== Phosphatidylcholine, sphingomyelin, hexosylceramide and lysophospholipid species in spinal cord of control mice ==

Spinal cord was collected from male and female mice carrying a floxed cerebroside sulfotransferase (CST) gene but no Plp1-CreERT driver, so sulfatide synthesis is intact. They serve as controls in a study of adult-onset sulfatide deficiency in oligodendrocytes. Lipids were measured by shotgun lipidomics in positive ion mode. This mode captures choline- and ethanolamine-containing phospholipids, sphingomyelins and hexosylceramides.

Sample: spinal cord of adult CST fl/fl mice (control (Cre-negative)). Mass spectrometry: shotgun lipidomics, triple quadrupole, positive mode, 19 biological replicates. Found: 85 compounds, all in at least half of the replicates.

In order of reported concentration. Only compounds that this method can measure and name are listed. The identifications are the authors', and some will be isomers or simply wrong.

HexCer 18:1;O2/24:1
PC 16:0/18:1
HexCer 18:1;O2/24:0
HexCer 18:1;O2/22:0;O
HexCer 18:1;O2/24:0;O
PC 18:0/18:1
HexCer 18:1;O2/24:1;O or HexCer 18:1;O2/25:0
HexCer 18:1;O2/22:0
HexCer 18:1;O2/23:0;O
SM 18:1;O2/24:1
HexCer 18:1;O2/23:0 or HexCer 18:1;O2/22:1;O
PC 16:0/22:6 or PC 18:2/20:4
PC 18:0/18:2 or PC 18:1/18:1
PC 16:0_16:0
LPE 18:1
SM 18:1;O2/18:0
HexCer 18:1;O2/24:2
HexCer 18:1;O2/22:1
PC 18:0/22:6
HexCer 18:1;O2/20:0;O
PC 18:2/18:2 or PC 16:0/20:4
HexCer 18:1;O2/20:0
PC 18:2/20:2 or PC 18:0/20:4
HexCer 18:1;O2/21:0;O
LPE P-18:1
HexCer 18:1;O2/25:1 or HexCer 18:1;O2/24:2;O
SM 18:1;O2/24:0
PC 16:0/18:0
SM 18:1;O2/22:0
HexCer 18:1;O2/18:0;O
LPC 16:0
PC O-34:1 or PC O-34:2
HexCer 18:1;O2/22:2;O
PC 16:1_16:0 or PC 14:1_18:0
LPC 18:1
PC 18:1/20:4 or PC 16:0/22:5
LPE 20:1
PC 18:1/22:6 or PC 18:2/22:5
PC 16:0/18:2
SM 18:1;O2/16:0
PC 20:0/22:1
PC O-18:0/18:1 or PC P-18:0/18:0
SM 18:1;O2/20:0
LPE 20:4
LPC 18:0
LPE P-18:0
LPE 22:6
PC 18:0/20:2 or PC P-18:2/22:6
PC P-18:0/18:1 or PC P-18:1/18:0
SM 18:1;O2/21:1
LPE 18:0
SM 18:1;O2/24:2
PC 18:0/20:1 or PC P-18:1/22:6
LPE 22:4
LPE P-16:0
PC 20:0/22:2 or PC 20:2/22:0
PC 18:0/22:2 or PC 20:0/20:2
LPE 16:1
LPE 16:0
PC 22:6_22:6
PC 18:1/18:2 or PC 16:0/20:3
SM 18:1;O2/23:0
PC P-18:0/20:0 or PC P-16:0/22:0
PC P-18:1/20:1 or PC P-16:1/22:1
SM 18:1;O2/18:1
PC 18:0/22:5
PC P-14:0/16:0
PC P-20:1/22:6
PC 18:0/18:0
SM 18:1;O2/23:1
PC P-21:1/22:5
PC 18:0/22:4 or PC 20:0/20:4 or PC 20:2/20:2
PC 18:0/20:3
LPC 20:1
PC O-16:0/18:0
LPC 22:6
PC 14:0_16:0
PC 18:2/22:6
LPE 20:3
PC P-21:1/22:6
LPE 20:2
SM 18:1;O2/20:1
SM 18:1;O2/21:0
LPE 18:2
LPE 22:5

The top of the list is led by HexCer 18:1;O2/24:1 rather than a phosphatidylcholine. Very-long-chain and hydroxylated hexosylceramides appear throughout the upper ranks, as expected for heavily myelinated tissue. Very-long-chain sphingomyelins such as SM 24:1 are also prominent.